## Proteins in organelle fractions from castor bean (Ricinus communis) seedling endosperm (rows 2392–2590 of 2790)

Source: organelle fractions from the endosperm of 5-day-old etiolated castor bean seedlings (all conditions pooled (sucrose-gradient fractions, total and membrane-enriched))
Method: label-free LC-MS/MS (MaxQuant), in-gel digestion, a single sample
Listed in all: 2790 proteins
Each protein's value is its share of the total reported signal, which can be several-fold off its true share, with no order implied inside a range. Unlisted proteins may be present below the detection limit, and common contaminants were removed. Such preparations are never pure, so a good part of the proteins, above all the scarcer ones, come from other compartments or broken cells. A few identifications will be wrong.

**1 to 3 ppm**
{"symbol": "accD", "protein": "Acetyl-coenzyme A carboxylase carboxyl transferase subunit beta, chloroplastic"}
{"symbol": "COQ5", "protein": "2-methoxy-6-polyprenyl-1,4-benzoquinol methylase, mitochondrial"}
{"symbol": "PFK", "protein": "ATP-dependent 6-phosphofructokinase"}
{"symbol": "PPC1", "protein": "phosphoenolpyruvate carboxylase"}
{"symbol": "RCOM_0004330", "protein": "Mitochondrial ribosomal protein S16, putative"}
{"symbol": "RCOM_0034360", "protein": "Pentatricopeptide repeat-containing protein, putative"}
{"symbol": "RCOM_0041080", "protein": "Serine/threonine-protein phosphatase"}
{"symbol": "RCOM_0055620", "protein": "Monoglyceride lipase, putative"}
{"symbol": "RCOM_0064830", "protein": "Glucose-6-phosphate 1-dehydrogenase, putative"}
{"symbol": "RCOM_0120930", "protein": "ATP-dependent Clp protease proteolytic subunit"}
{"symbol": "RCOM_0122040", "protein": "Peptidase M20 dimerisation domain-containing protein"}
{"symbol": "RCOM_0135430", "protein": "Dihydroxyacetone kinase, putative"}
{"symbol": "RCOM_0149740", "protein": "Cmp-sialic acid transporter, putative"}
{"symbol": "RCOM_0174790", "protein": "Amino acid transporter, putative"}
{"symbol": "RCOM_0183740", "protein": "2S albumin, putative"}
{"symbol": "RCOM_0205150", "protein": "Ubiquinone biosynthesis protein coq-8, putative"}
{"symbol": "RCOM_0205340", "protein": "Galactokinase, putative"}
{"symbol": "RCOM_0219890", "protein": "Chaperone protein DNAj, putative"}
{"symbol": "RCOM_0263630", "protein": "Tyramine N-feruloyltransferase 4/11, putative"}
{"symbol": "RCOM_0265490", "protein": "LYR motif containing domain-containing protein"}
{"symbol": "RCOM_0280590", "protein": "Leucine-rich repeat-containing protein, putative"}
{"symbol": "RCOM_0293430", "protein": "Valacyclovir hydrolase, putative"}
{"symbol": "RCOM_0294430", "protein": "diaminopimelate epimerase"}
{"symbol": "RCOM_0302720", "protein": "GPI-anchored protein LORELEI"}
{"symbol": "RCOM_0313070", "protein": "Uncharacterized protein"}
{"symbol": "RCOM_0336750", "protein": "Pro-apoptotic serine protease NMA111"}
{"symbol": "RCOM_0343090", "protein": "Lysine--tRNA ligase"}
{"symbol": "RCOM_0390170", "protein": "Actin depolymerizing factor, putative"}
{"symbol": "RCOM_0393160", "protein": "Arylacetamide deacetylase, putative"}
{"symbol": "RCOM_0408950", "protein": "Protein-S-isoprenylcysteine O-methyltransferase"}
{"symbol": "RCOM_0415020", "protein": "Proteasome activator subunit 4"}
{"symbol": "RCOM_0417590", "protein": "Pectinesterase"}
{"symbol": "RCOM_0421100", "protein": "Short chain alcohol dehydrogenase, putative"}
{"symbol": "RCOM_0424000", "protein": "Protein transport protein Sec24A, putative"}
{"symbol": "RCOM_0437510", "protein": "Late embryogenesis abundant protein LEA-2 subgroup domain-containing protein"}
{"symbol": "RCOM_0454370", "protein": "Reticulon-like protein"}
{"symbol": "RCOM_0487930", "protein": "NEDD8-activating enzyme E1 regulatory subunit"}
{"symbol": "RCOM_0494580", "protein": "threonine--tRNA ligase"}
{"symbol": "RCOM_0519900", "protein": "RNA binding protein, putative"}
{"symbol": "RCOM_0525570", "protein": "Biotin carboxyl carrier protein of acetyl-CoA carboxylase"}
{"symbol": "RCOM_0528060", "protein": "Nucleoredoxin, putative"}
{"symbol": "RCOM_0530740", "protein": "Nucleic acid binding protein, putative"}
{"symbol": "RCOM_0546590", "protein": "EH-domain-containing protein, putative"}
{"symbol": "RCOM_0566090", "protein": "Aldose 1-epimerase"}
{"symbol": "RCOM_0578850", "protein": "Casein kinase II, alpha chain, putative"}
{"symbol": "RCOM_0582120", "protein": "Glutamate decarboxylase"}
{"symbol": "RCOM_0585660", "protein": "Transmembrane protein 14, putative"}
{"symbol": "RCOM_0592110", "protein": "Eukaryotic translation initiation factor 3 subunit F"}
{"symbol": "RCOM_0611770", "protein": "anthranilate synthase"}
{"symbol": "RCOM_0621400", "protein": "Cysteine proteinase inhibitor"}
{"symbol": "RCOM_0623350", "protein": "Cyclic nucleotide-gated ion channel, putative"}
{"symbol": "RCOM_0632150", "protein": "Pyruvate dehydrogenase E1 component subunit beta"}
{"symbol": "RCOM_0632890", "protein": "DUF538 domain-containing protein"}
{"symbol": "RCOM_0634410", "protein": "COR414-TM1, putative"}
{"symbol": "RCOM_0667040", "protein": "Heparanase, putative"}
{"symbol": "RCOM_0685090", "protein": "Carbamoyl-phosphate synthase small chain, putative"}
{"symbol": "RCOM_0686160", "protein": "O-methyltransferase, putative"}
{"symbol": "RCOM_0689610", "protein": "Alpha-galactosidase"}
{"symbol": "RCOM_0698770", "protein": "Outer envelope pore protein 24, chloroplastic"}
{"symbol": "RCOM_0708270", "protein": "26S protease regulatory subunit, putative"}
{"symbol": "RCOM_0711420", "protein": "Methylthioribose-1-phosphate isomerase"}
{"symbol": "RCOM_0720070", "protein": "Mitochondrial acidic protein MAM33"}
{"symbol": "RCOM_0723790", "protein": "Hydrolase, putative"}
{"symbol": "RCOM_0724200", "protein": "UDP-N-acetylglucosamine--N-acetylmuramyl-(Pentapeptide) pyrophosphoryl-undecaprenol N-acetylglucosamine transferase, putative"}
{"symbol": "RCOM_0731100", "protein": "phosphopyruvate hydratase"}
{"symbol": "RCOM_0755870", "protein": "Nascent polypeptide associated complex alpha subunit, putative"}
{"symbol": "RCOM_0762340", "protein": "PRA1 family protein"}
{"symbol": "RCOM_0777680", "protein": "Aldo-keto reductase, putative"}
{"symbol": "RCOM_0783980", "protein": "Elongation factor 1-beta, putative"}
{"symbol": "RCOM_0784670", "protein": "4-(cytidine 5-diphospho)-2-C-methyl-D-erythritol kinase"}
{"symbol": "RCOM_0785090", "protein": "Imidazole acetol-phosphate transaminase"}
{"symbol": "RCOM_0786450", "protein": "Polygalacturonase non-catalytic subunit AroGP2, putative"}
{"symbol": "RCOM_0794100", "protein": "Alpha-galactosidase"}
{"symbol": "RCOM_0799090", "protein": "Catalytic, putative"}
{"symbol": "RCOM_0799870", "protein": "Protein pim1, putative"}
{"symbol": "RCOM_0812160", "protein": "Phospholipase A1"}
{"symbol": "RCOM_0812530", "protein": "Polyadenylate-binding protein"}
{"symbol": "RCOM_0812550", "protein": "Glycosyltransferase"}
{"symbol": "RCOM_0813460", "protein": "Longevity assurance factor, putative"}
{"symbol": "RCOM_0821880", "protein": "Splicing factor 3B subunit, putative"}
{"symbol": "RCOM_0826390", "protein": "26S protease regulatory subunit, putative"}
{"symbol": "RCOM_0836420", "protein": "Adenosine diphosphatase, putative"}
{"symbol": "RCOM_0836600", "protein": "Transferase, transferring glycosyl groups, putative"}
{"symbol": "RCOM_0838590", "protein": "GDP-Man:Man(3)GlcNAc(2)-PP-Dol alpha-1,2-mannosyltransferase"}
{"symbol": "RCOM_0847440", "protein": "Importin beta-1, putative"}
{"symbol": "RCOM_0847660", "protein": "Ferritin"}
{"symbol": "RCOM_0858990", "protein": "Branched-chain-amino-acid aminotransferase"}
{"symbol": "RCOM_0865400", "protein": "Lipid binding protein, putative"}
{"symbol": "RCOM_0866360", "protein": "ATP-dependent Clp protease proteolytic subunit"}
{"symbol": "RCOM_0867610", "protein": "AP-4 complex subunit epsilon"}
{"symbol": "RCOM_0874930", "protein": "Amino acid transporter, putative"}
{"symbol": "RCOM_0886040", "protein": "Guanosine nucleotide diphosphate dissociation inhibitor"}
{"symbol": "RCOM_0891600", "protein": "Target of rapamycin complex subunit LST8"}
{"symbol": "RCOM_0900700", "protein": "ATP binding protein, putative"}
{"symbol": "RCOM_0903630", "protein": "Core-2/I-branching beta-1,6-N-acetylglucosaminyltransferase family protein"}
{"symbol": "RCOM_0905780", "protein": "Cysteine string protein, putative"}
{"symbol": "RCOM_0906830", "protein": "NAD(P)H dehydrogenase (quinone)"}
{"symbol": "RCOM_0906990", "protein": "S-locus-specific glycoprotein S13, putative"}
{"symbol": "RCOM_0909050", "protein": "Magnesium transporter"}
{"symbol": "RCOM_0910690", "protein": "ADP-ribosylation factor, putative"}
{"symbol": "RCOM_0910970", "protein": "Stem-specific protein TSJT1, putative"}
{"symbol": "RCOM_0913520", "protein": "NEDD8-activating enzyme E1 catalytic subunit"}
{"symbol": "RCOM_0923140", "protein": "cysteine--tRNA ligase"}
{"symbol": "RCOM_0936190", "protein": "Glutaredoxin, grx, putative"}
{"symbol": "RCOM_0936630", "protein": "RING-type E3 ubiquitin transferase"}
{"symbol": "RCOM_0937410", "protein": "1-phosphatidylinositol 4-kinase"}
{"symbol": "RCOM_0962080", "protein": "Sol1 protein, putative"}
{"symbol": "RCOM_0964740", "protein": "Alpha-n-acetylglucosaminidase, putative"}
{"symbol": "RCOM_0991580", "protein": "tryptophan synthase"}
{"symbol": "RCOM_0998510", "protein": "Prolyl 4-hydroxylase alpha subunit, putative"}
{"symbol": "RCOM_0999470", "protein": "Importin subunit alpha"}
{"symbol": "RCOM_0999840", "protein": "AMP dependent ligase, putative"}
{"symbol": "RCOM_1010390", "protein": "Pentatricopeptide repeat-containing protein, putative"}
{"symbol": "RCOM_1019820", "protein": "Protein arginine methyltransferase NDUFAF7"}
{"symbol": "RCOM_1045330", "protein": "Histidinol dehydrogenase, chloroplastic"}
{"symbol": "RCOM_1045410", "protein": "Arylacetamide deacetylase, putative"}
{"symbol": "RCOM_1046290", "protein": "threonine synthase"}
{"symbol": "RCOM_1047060", "protein": "Nucleosome assembly protein, putative"}
{"symbol": "RCOM_1047550", "protein": "ATP-dependent RNA helicase"}
{"symbol": "RCOM_1047660", "protein": "Glycylpeptide N-tetradecanoyltransferase"}
{"symbol": "RCOM_1060410", "protein": "Aspartyl-tRNA synthetase, putative"}
{"symbol": "RCOM_1078990", "protein": "Glucose-6-phosphate 1-dehydrogenase"}
{"symbol": "RCOM_1080540", "protein": "Mitochondrial import receptor subunit TOM20, putative"}
{"symbol": "RCOM_1080860", "protein": "Proteasome subunit beta"}
{"symbol": "RCOM_1081460", "protein": "Oligopeptidase, putative"}
{"symbol": "RCOM_1084510", "protein": "Multidrug resistance protein mdtG, putative"}
{"symbol": "RCOM_1095750", "protein": "Glutaredoxin"}
{"symbol": "RCOM_1099940", "protein": "Mitochondrial acidic protein MAM33"}
{"symbol": "RCOM_1104310", "protein": "ATP synthase subunit d, putative"}
{"symbol": "RCOM_1115620", "protein": "Receptor protein kinase, putative"}
{"symbol": "RCOM_1150470", "protein": "Purple acid phosphatase"}
{"symbol": "RCOM_1154330", "protein": "ATP binding protein, putative"}
{"symbol": "RCOM_1157690", "protein": "Aldo-keto reductase, putative"}
{"symbol": "RCOM_1158850", "protein": "Synaptotagmin, putative"}
{"symbol": "RCOM_1176760", "protein": "Acyl-CoA thioesterase, putative"}
{"symbol": "RCOM_1178170", "protein": "Catalytic, putative"}
{"symbol": "RCOM_1178350", "protein": "Magnesium/proton exchanger, putative"}
{"symbol": "RCOM_1186100", "protein": "AP-2 complex subunit alpha"}
{"symbol": "RCOM_1187670", "protein": "2-oxoisovalerate dehydrogenase, putative"}
{"symbol": "RCOM_1194890", "protein": "Peroxisomal and mitochondrial division factor 2-like"}
{"symbol": "RCOM_1195150", "protein": "Serine/threonine-protein phosphatase 5"}
{"symbol": "RCOM_1202360", "protein": "RNA binding protein, putative"}
{"symbol": "RCOM_1203990", "protein": "GPI ethanolamine phosphate transferase 3"}
{"symbol": "RCOM_1217560", "protein": "Pre-mRNA-processing factor 19"}
{"symbol": "RCOM_1221570", "protein": "Short-chain dehydrogenase, putative"}
{"symbol": "RCOM_1256040", "protein": "Ubiquitin carboxyl-terminal hydrolase"}
{"symbol": "RCOM_1269180", "protein": "Inosine-uridine preferring nucleoside hydrolase, putative"}
{"symbol": "RCOM_1278020", "protein": "ribose-phosphate diphosphokinase"}
{"symbol": "RCOM_1281770", "protein": "Beta-ureidopropionase, putative"}
{"symbol": "RCOM_1291360", "protein": "Glutathione transferase, putative"}
{"symbol": "RCOM_1309310", "protein": "glutamine--tRNA ligase"}
{"symbol": "RCOM_1316510", "protein": "NAD(P)-binding domain-containing protein"}
{"symbol": "RCOM_1323540", "protein": "methenyltetrahydrofolate cyclohydrolase"}
{"symbol": "RCOM_1342590", "protein": "Peptidyl-prolyl cis-trans isomerase"}
{"symbol": "RCOM_1343150", "protein": "Protoporphyrinogen oxidase"}
{"symbol": "RCOM_1347400", "protein": "GTP-binding protein sar1, putative"}
{"symbol": "RCOM_1353030", "protein": "Dead box ATP-dependent RNA helicase, putative"}
{"symbol": "RCOM_1354540", "protein": "AMP dependent CoA ligase, putative"}
{"symbol": "RCOM_1354890", "protein": "histidine--tRNA ligase"}
{"symbol": "RCOM_1355410", "protein": "Translin, putative"}
{"symbol": "RCOM_1355450", "protein": "Transmembrane protein"}
{"symbol": "RCOM_1365970", "protein": "Williams-Beuren syndrome chromosome region 16 protein, putative"}
{"symbol": "RCOM_1373510", "protein": "Eukaryotic translation initiation factor 3 subunit H"}
{"symbol": "RCOM_1381650", "protein": "Trichome birefringence-like N-terminal domain-containing protein"}
{"symbol": "RCOM_1394930", "protein": "Pentatricopeptide repeat-containing protein, putative"}
{"symbol": "RCOM_1395600", "protein": "O-fucosyltransferase family protein"}
{"symbol": "RCOM_1407250", "protein": "Uncharacterized protein"}
{"symbol": "RCOM_1410580", "protein": "Cyclin delta-3"}
{"symbol": "RCOM_1427780", "protein": "ribose-5-phosphate isomerase"}
{"symbol": "RCOM_1431510", "protein": "Beta-mannosidase, putative"}
{"symbol": "RCOM_1431670", "protein": "DNA polymerase zeta catalytic subunit"}
{"symbol": "RCOM_1436330", "protein": "ATP citrate synthase"}
{"symbol": "RCOM_1437260", "protein": "Cytochrome P450, putative"}
{"symbol": "RCOM_1439530", "protein": "glutathione transferase"}
{"symbol": "RCOM_1441940", "protein": "ATP-binding cassette transporter, putative"}
{"symbol": "RCOM_1443780", "protein": "Xyloglucan endotransglucosylase/hydrolase"}
{"symbol": "RCOM_1452740", "protein": "Uridine 5-monophosphate synthase"}
{"symbol": "RCOM_1479020", "protein": "Rotamase, putative"}
{"symbol": "RCOM_1490210", "protein": "ATP-binding cassette transporter, putative"}
{"symbol": "RCOM_1500960", "protein": "Quinone oxidoreductase, putative"}
{"symbol": "RCOM_1510490", "protein": "Pantothenate kinase 2"}
{"symbol": "RCOM_1549540", "protein": "Transferase, transferring glycosyl groups, putative"}
{"symbol": "RCOM_1553870", "protein": "Protein kinase APK1A, chloroplast, putative"}
{"symbol": "RCOM_1569840", "protein": "2,3-bisphosphoglycerate-independent phosphoglycerate mutase, putative"}
{"symbol": "RCOM_1582990", "protein": "C2 domain-containing protein"}
{"symbol": "RCOM_1584490", "protein": "Receptor protein kinase CLAVATA1, putative"}
{"symbol": "RCOM_1589630", "protein": "Anthranilate N-benzoyltransferase protein, putative"}
{"symbol": "RCOM_1593880", "protein": "Cop9 complex subunit, putative"}
{"symbol": "RCOM_1595060", "protein": "ornithine carbamoyltransferase"}
{"symbol": "RCOM_1596540", "protein": "Tetratricopeptide repeat protein, tpr, putative"}
{"symbol": "RCOM_1599880", "protein": "Prolyl endopeptidase"}
{"symbol": "RCOM_1616390", "protein": "50S ribosomal protein L5, chloroplastic"}
{"symbol": "RCOM_1673460", "protein": "Uncharacterized protein"}
{"symbol": "RCOM_1673790", "protein": "Serine-threonine protein kinase, plant-type, putative"}
{"symbol": "RCOM_1691250", "protein": "Trichome birefringence-like N-terminal domain-containing protein"}
{"symbol": "RCOM_1731800", "protein": "3-deoxy-8-phosphooctulonate synthase"}
{"symbol": "RCOM_1775070", "protein": "GTP 3,8-cyclase"}
{"symbol": "RCOM_2038780", "protein": "Aldo/keto reductase, putative"}
{"symbol": "RCOM_2072330", "protein": "Uncharacterized protein"}